Title: dUDP

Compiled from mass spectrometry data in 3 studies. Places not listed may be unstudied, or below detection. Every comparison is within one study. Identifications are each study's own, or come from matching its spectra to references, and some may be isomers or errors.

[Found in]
larva (Danio rerio); 1 study
fibroblasts (Homo sapiens); 1 study
HOG cells (Homo sapiens); 1 study